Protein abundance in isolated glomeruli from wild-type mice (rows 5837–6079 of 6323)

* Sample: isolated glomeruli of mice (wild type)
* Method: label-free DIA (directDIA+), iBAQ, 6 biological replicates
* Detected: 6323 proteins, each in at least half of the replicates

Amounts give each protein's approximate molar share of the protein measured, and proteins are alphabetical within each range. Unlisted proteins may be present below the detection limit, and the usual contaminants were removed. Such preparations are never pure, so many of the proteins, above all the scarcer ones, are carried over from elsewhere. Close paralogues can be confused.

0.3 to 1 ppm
gene	description	known location
Aatk	Serine/threonine-protein kinase LMTK1	membrane and cytoplasm
Abca2	ATP-binding cassette sub-family A member 2	endosome membrane and lysosome
Abca3	Phospholipid-transporting ATPase ABCA3	endosome and multivesicular body membrane
Ablim2	Actin-binding LIM protein 2	cytoplasm
Accs	1-aminocyclopropane-1-carboxylate synthase-like protein 1	
Adcy4	Adenylate cyclase type 4	cell membrane and cytoplasm
Agxt2	Alanine--glyoxylate aminotransferase 2, mitochondrial	mitochondrion
Ank2	Ankyrin-2	cytoplasm and cytoskeleton
Ankmy2	Ankyrin repeat and MYND domain-containing protein 2	cell projection and cilium
Aqr	RNA helicase aquarius	nucleus and nucleoplasm
Arfgef2	Brefeldin A-inhibited guanine nucleotide-exchange protein 2	cytoplasm and membrane
Arhgap39	Rho GTPase-activating protein 39	nucleus
Arid4b	AT-rich interactive domain-containing protein 4B	nucleus
Armcx4	Armadillo repeat containing, X-linked 4	
Arnt	Aryl hydrocarbon receptor nuclear translocator	nucleus
B3galt6	Beta-1,3-galactosyltransferase 6	Golgi
B4galt1	Beta-1,4-galactosyltransferase 1	Golgi and cell membrane
Bach1	Transcription regulator protein BACH1	nucleus
Baz2b	Bromodomain adjacent to zinc finger domain protein 2B	nucleus
Cacnb2	Voltage-dependent L-type calcium channel subunit beta-2	cell membrane and sarcolemma
Ccdc85c	Coiled-coil domain-containing protein 85C	cell junction and tight junction
Ccnk	Cyclin-K	nucleus
Ccp110	Centriolar coiled-coil protein of 110 kDa	cytoplasm and cytoskeleton
Cd177	CD177 antigen	cell membrane
Cd84	SLAM family member 5	cell membrane
Cdk12	Cyclin-dependent kinase 12	nucleus
Chd1	Chromodomain-helicase-DNA-binding protein 1	nucleus and cytoplasm
Chd6	Chromodomain-helicase-DNA-binding protein 6	nucleus and nucleoplasm
Chpf2	Hexosyltransferase	
Clmn	Calmin	membrane and cytoplasm
Cluap1	Clusterin-associated protein 1	cell projection and cilium
Cntrob	Centrobin	cytoplasm and cytoskeleton
Col15a1	Collagen alpha-1(XV) chain	secreted and extracellular space
Col1a1	Collagen alpha-1(I) chain	secreted and extracellular space
Cptp	Ceramide-1-phosphate transfer protein	cytoplasm and cytosol
Cwf19l2	CWF19-like protein 2	
Cyp2c69	Cytochrome P450, family 2, subfamily c, polypeptide 69	
Cyp2e1	Cytochrome P450 2E1	endoplasmic reticulum and microsome membrane
Dennd1a	DENN domain-containing protein 1A	cytoplasmic vesicle and clathrin-coated vesicle membrane
Dennd2a	DENN domain-containing protein 2A	cytoplasm and cytoskeleton
Dhx57	Putative ATP-dependent RNA helicase DHX57	
Dip2a	Disco-interacting protein 2 homolog A	cell membrane and mitochondrion
Dlgap1	Disks large-associated protein 1	cell membrane and postsynaptic density
Dpp9	Dipeptidyl peptidase 9	cytoplasm and cytosol
Dus1l	tRNA-dihydrouridine(16/17) synthase [NAD(P)(+)]-like	cytoplasm and nucleus
Dusp11	RNA/RNP complex-1-interacting phosphatase	nucleus
Dxo	Decapping and exoribonuclease protein	nucleus
Ecd	Protein ecdysoneless homolog	cytoplasm and nucleus
Elp3	Elongator complex protein 3	cytoplasm and nucleus
Entr1	Endosome-associated-trafficking regulator 1	cytoplasm and early endosome
Epb41l3	Band 4.1-like protein 3	cytoplasm and cytoskeleton
Ermp1	Endoplasmic reticulum metallopeptidase 1	endoplasmic reticulum
Fbxo38	F-box only protein 38	cytoplasm and cytosol
Fli1	Friend leukemia integration 1 transcription factor	nucleus
Flywch1	FLYWCH-type zinc finger-containing protein 1	nucleus and chromosome
Galnt1	Polypeptide N-acetylgalactosaminyltransferase 1	Golgi and secreted
Gbf1	Golgi-specific brefeldin A-resistance guanine nucleotide exchange factor 1	Golgi and endoplasmic reticulum
Gbp1	Guanylate-binding protein 1	cytoplasmic vesicle membrane and Golgi
Gdpd5	Glycerophosphodiester phosphodiesterase domain-containing protein 5	endomembrane system and cytoplasm
Grb7	Growth factor receptor-bound protein 7	cytoplasm and cell projection
Gse1	Genetic suppressor element 1	
Gtf2e1	General transcription factor IIE subunit 1	nucleus
Gtf3c3	General transcription factor IIIC, polypeptide 3	
Gxylt1	Glucoside xylosyltransferase 1	membrane
Hace1	E3 ubiquitin-protein ligase HACE1	Golgi and cytoplasm
Haus1	HAUS augmin-like complex subunit 1	cytoplasm and cytoskeleton
Hcfc2	Host cell factor 2	cytoplasm and nucleus
Hdhd5	Haloacid dehalogenase-like hydrolase domain-containing 5	
Hebp2	Heme-binding protein 2	cytoplasm and mitochondrion
Hectd4	HECT domain E3 ubiquitin protein ligase 4	
Helz2	3'-5' exoribonuclease HELZ2	cytoplasm
Herc4	Probable E3 ubiquitin-protein ligase HERC4	cytoplasm and cytosol
Hltf	Helicase-like transcription factor	cytoplasm and nucleus
Hsd11b2	11-beta-hydroxysteroid dehydrogenase type 2	microsome and endoplasmic reticulum
Ice1	Little elongation complex subunit 1	nucleus and cajal body
Ifih1	Interferon-induced helicase C domain-containing protein 1	cytoplasm and nucleus
Ifit1	Antiviral innate immune response effector IFIT1	cytoplasm
Ift57	Intraflagellar transport protein 57 homolog	cell projection and cilium
Ino80	Chromatin-remodeling ATPase INO80	cytoplasm and nucleus
Ints9	Integrator complex subunit 9	nucleus and cytoplasm
Ipo9	Importin-9	cytoplasm and nucleus
Itgb4	Integrin beta-4	cell membrane and cell junction
Iyd	Iodotyrosine deiodinase 1	cell membrane and cytoplasmic vesicle membrane
Jade2	E3 ubiquitin-protein ligase Jade-2	
Jak2	Tyrosine-protein kinase JAK2	endomembrane system and cytoplasm
Kat6a	Histone acetyltransferase KAT6A	nucleus and nucleolus
Kazald1	Kazal-type serine protease inhibitor domain-containing protein 1	secreted and extracellular space
Kif21a	Kinesin-like protein KIF21A	cytoplasm and cytoskeleton
Kifap3	Kinesin-associated protein 3	
Kmt2c	Histone-lysine N-methyltransferase 2C	nucleus
Kmt2d	Histone-lysine N-methyltransferase 2D	nucleus
Kmt2e	Inactive histone-lysine N-methyltransferase 2E	chromosome and cytoplasm
Kmt5c	Histone-lysine N-methyltransferase KMT5C	nucleus and chromosome
L1cam	Neural cell adhesion molecule L1	cell membrane and cell projection
Lancl2	LanC-like protein 2	nucleus and cytoplasm
Lrrk2	Leucine-rich repeat serine/threonine-protein kinase 2	cytoplasmic vesicle and perikaryon
Lsr	Lipolysis-stimulated lipoprotein receptor	cell membrane and cell junction
Ltbp3	Latent-transforming growth factor beta-binding protein 3	secreted and extracellular space
Magi1	Membrane-associated guanylate kinase, WW and PDZ domain-containing protein 1	cytoplasm and cell membrane
Map3k4	Mitogen-activated protein kinase kinase kinase 4	cytoplasm and perinuclear region
Map3k8	Mitogen-activated protein kinase kinase kinase 8	cytoplasm
Marveld2	MARVEL domain-containing protein 2	cell membrane and cell junction
Mex3c	RNA-binding E3 ubiquitin-protein ligase MEX3C	nucleus and cytoplasm
Mga	MAX gene-associated protein	nucleus
Mitf	Microphthalmia-associated transcription factor	nucleus and cytoplasm
Mocos	Molybdenum cofactor sulfurase	
Mrm3	rRNA methyltransferase 3, mitochondrial	mitochondrion
Mrpl37	Large ribosomal subunit protein mL37	mitochondrion
Mrps18b	Small ribosomal subunit protein mS40	mitochondrion
Mtrr	Methionine synthase reductase	cytoplasm
Mycbp2	E3 ubiquitin-protein ligase MYCBP2	nucleus and cell projection
Naa16	N-alpha-acetyltransferase 16, NatA auxiliary subunit	
Nbeal2	Neurobeachin-like protein 2	endoplasmic reticulum
Nfx1	Transcriptional repressor NF-X1	nucleus
Nin	Ninein	cytoplasm and cytoskeleton
Nol6	Nucleolar protein 6	nucleus and nucleolus
Nrbp1	Nuclear receptor-binding protein	cytoplasm and cell cortex
Nudcd1	NudC domain-containing protein 1	cytoplasm and nucleus
Ocrl	Inositol polyphosphate 5-phosphatase OCRL	cytoplasmic vesicle and phagosome membrane
Ophn1	Oligophrenin-1	postsynapse and presynapse
Osbpl3	Oxysterol-binding protein-related protein 3	endoplasmic reticulum and cytoplasm
Osbpl7	Oxysterol-binding protein	
Oxr1	Oxidation resistance protein 1	mitochondrion and nucleus
Pak1ip1	p21-activated protein kinase-interacting protein 1	nucleus and nucleolus
Pank2	Pantothenate kinase 2, mitochondrial	cytoplasm and cytosol
Parp14	Protein mono-ADP-ribosyltransferase PARP14	nucleus and cytoplasm
Patz1	POZ (BTB) and AT hook-containing zinc finger 1	nucleus
Pdgfra	Platelet-derived growth factor receptor alpha	cell membrane and cell projection
Peg3	Paternally-expressed gene 3 protein	nucleus and cytoplasm
Phf20l1	PHD finger protein 20-like protein 1	nucleus
Pi4kb	Phosphatidylinositol 4-kinase beta	endomembrane system and mitochondrion
Pitpnm3	Membrane-associated phosphatidylinositol transfer protein 3	endomembrane system
Poc5	Centrosomal protein POC5	cytoplasm and cytoskeleton
Ppp1r13l	RelA-associated inhibitor	cytoplasm and nucleus
Prep	Prolyl endopeptidase	cytoplasm
Prex2	Phosphatidylinositol 3,4,5-trisphosphate-dependent Rac exchanger 2 protein	
Psat1	Phosphoserine aminotransferase	
Q9CRW3	UPF0538 protein C2orf76 homolog	
R3hdm1	R3H domain containing 1	
Rad54l2	Helicase ARIP4	nucleus
Ranbp6	Ran-binding protein 6	cytoplasm and nucleus
Rassf3	Ras association domain-containing protein 3	cytoplasm and cytoskeleton
Rgl1	Ral guanine nucleotide dissociation stimulator-like 1	
Rnf213	E3 ubiquitin-protein ligase RNF213	cytoplasm and cytosol
Ror2	Tyrosine-protein kinase transmembrane receptor ROR2	cell membrane
Rtp4	Receptor-transporting protein 4	membrane and cytoplasm
Scaper	S phase cyclin A-associated protein in the ER	
Scrn1	Secernin-1	cytoplasm
Scrn3	Secernin-3	
Scyl2	SCY1-like protein 2	cytoplasmic vesicle and clathrin-coated vesicle
Sgk2	Serine/threonine-protein kinase Sgk2	cytoplasm and nucleus
Sgk3	Serine/threonine-protein kinase Sgk3	cytoplasmic vesicle and early endosome
Sh2b2	SH2B adapter protein 2	cytoplasm and cell membrane
Sik2	Serine/threonine-protein kinase SIK2	cytoplasm
Sin3b	Paired amphipathic helix protein Sin3b	nucleus
Slc12a3	Solute carrier family 12 member 3	cell membrane and apical cell membrane
Slc22a12	Solute carrier family 22 member 12	apical cell membrane
Slc4a2	Anion exchange protein 2	apical cell membrane and basolateral cell membrane
Slx1b	Structure-specific endonuclease subunit SLX1	nucleus
Smpd4	Sphingomyelin phosphodiesterase 4	endoplasmic reticulum and Golgi
Sox5	Transcription factor SOX-5	nucleus
Sparcl1	SPARC-like protein 1	secreted and extracellular space
Spg7	Mitochondrial inner membrane m-AAA protease component paraplegin	mitochondrion
Sptbn2	Spectrin beta chain	
Srr	Serine racemase	
St3gal2	CMP-N-acetylneuraminate-beta-galactosamide-alpha-2,3-sialyltransferase 2	Golgi and secreted
Stn1	CST complex subunit STN1	nucleus and chromosome
Supv3l1	ATP-dependent RNA helicase SUPV3L1, mitochondrial	nucleus and mitochondrion
Syne3	Nesprin-3	nucleus and rough endoplasmic reticulum
Taf11	Transcription initiation factor TFIID subunit 11	nucleus
Tars2	Threonine--tRNA ligase, mitochondrial	mitochondrion
Tbc1d12	TBC1 domain family member 12	endosome
Tbc1d22b	TBC1 domain family, member 22B	
Tbl1x	F-box-like/WD repeat-containing protein TBL1X	nucleus
Tcn2	Transcobalamin-2	secreted
Tgfbr3	Transforming growth factor beta receptor type 3	cell membrane and secreted
Thap4	Peroxynitrite isomerase THAP4	cytoplasm and nucleus
Thsd4	Thrombospondin type-1 domain-containing protein 4	secreted and extracellular space
Tm9sf3	Transmembrane 9 superfamily member 3	membrane
Togaram1	TOG array regulator of axonemal microtubules protein 1	cell projection and cilium
Trappc9	Trafficking protein particle complex subunit 9	Golgi and endoplasmic reticulum
Trim21	E3 ubiquitin-protein ligase TRIM21	cytoplasm and cytoplasmic vesicle
Trmt10c	tRNA methyltransferase 10 homolog C	mitochondrion
Trub2	Pseudouridylate synthase TRUB2, mitochondrial	mitochondrion
Ttc7a	Tetratricopeptide repeat protein 7A	cytoplasm and cell membrane
Ttl	Tubulin--tyrosine ligase	
Usp31	Ubiquitin specific peptidase 31	
Usp38	Ubiquitin carboxyl-terminal hydrolase 38	cytoplasm and nucleus
Vav3	Guanine nucleotide exchange factor VAV3	
Vps35l	VPS35 endosomal protein-sorting factor-like	membrane and endosome
Vps39	Vam6/Vps39-like protein	cytoplasm and lysosome
Wdr3	WD repeat-containing protein 3	nucleus and nucleolus
Wdr35	WD repeat-containing protein 35	cytoplasm and cytoskeleton
Wfs1	Wolframin	endoplasmic reticulum and cytoplasmic vesicle
Yae1d1	Yae1 domain containing 1	
Yeats2	YEATS domain-containing protein 2	nucleus
Zbtb21	Zinc finger and BTB domain containing 21	
Zc3h3	Zinc finger CCCH domain-containing protein 3	nucleus
Zfc3h1	Zinc finger, C3H1-type containing	
Zfyve27	Protrudin	recycling endosome membrane and endoplasmic reticulum
Zmat2	Zinc finger matrin-type protein 2	nucleus
Znf532	Zinc finger protein 532	nucleus

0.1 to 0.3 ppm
gene name	name	known location
A1cf	APOBEC1 complementation factor	nucleus and endoplasmic reticulum
Acap3	Arf-GAP with coiled-coil, ANK repeat and PH domain-containing protein	
Adam23	Disintegrin and metalloproteinase domain-containing protein 23	cell membrane and secreted
Aldh1a2	Retinal dehydrogenase 2	cytoplasm
Alms1	Centrosome-associated protein ALMS1	cytoplasm and cytoskeleton
Anapc7	Anaphase-promoting complex subunit 7	cytoplasm and cytoskeleton
Cachd1	VWFA and cache domain-containing protein 1	membrane
Cep41	Centrosomal protein of 41 kDa	cytoplasm and cytoskeleton
Clcn6	H(+)/Cl(-) exchange transporter 6	late endosome membrane
Cog4	Conserved oligomeric Golgi complex subunit 4	cytoplasm and cytosol
Col6a5	Collagen alpha-5(VI) chain	secreted and extracellular space
Dhx34	Probable ATP-dependent RNA helicase DHX34	
Dop1a	Protein DOP1A	Golgi
Efr3b	Protein EFR3 homolog B	cell membrane and cytoplasm
Epha2	Ephrin type-A receptor 2	cell membrane and cell projection
Fbln2	Fibulin-2	secreted and extracellular space
Gpld1	Phosphatidylinositol-glycan-specific phospholipase D	secreted
Htt	Huntingtin	cytoplasm and nucleus
Irf3	Interferon regulatory factor 3	cytoplasm and nucleus
Kdm5b	Lysine-specific demethylase 5B	nucleus
Kiaa0319l	Dyslexia-associated protein KIAA0319-like protein	cytoplasmic granule membrane and Golgi
Lgr4	Leucine-rich repeat-containing G-protein coupled receptor 4	cell membrane
Notch4	Neurogenic locus notch homolog protein 4	cell membrane and nucleus
Nrde2	Nuclear exosome regulator NRDE2	nucleus and nucleolus
Nudt14	Uridine diphosphate glucose pyrophosphatase NUDT14	cytoplasm
Pdzd2	PDZ domain containing 2	
Per1	Period circadian protein homolog 1	nucleus and cytoplasm
Phykpl	5-phosphohydroxy-L-lysine phospho-lyase	mitochondrion
Plxna2	Plexin-A2	cell membrane
Ptgfrn	Prostaglandin F2 receptor negative regulator	endoplasmic reticulum and Golgi
Rnf216	E3 ubiquitin-protein ligase RNF216	cytoplasm and cytoplasmic vesicle
Rpap1	RNA polymerase II-associated protein 1	nucleus
Syde2	Synapse defective 1, Rho GTPase, homolog 2 (C. elegans)	
Syn1	Synapsin-1	synapse and Golgi
Tal1	T-cell acute lymphocytic leukemia protein 1 homolog	nucleus
Tasor	Protein TASOR	nucleus and chromosome
Trappc4	Trafficking protein particle complex subunit 4	postsynaptic cell membrane and Golgi
Trpc4	Short transient receptor potential channel 4	cell membrane
Unc13d	Protein unc-13 homolog D	cytoplasm and membrane
Wipi2	WD repeat domain phosphoinositide-interacting protein 2	preautophagosomal structure membrane
Zkscan3	Zinc finger protein with KRAB and SCAN domains 3	nucleus and cytoplasm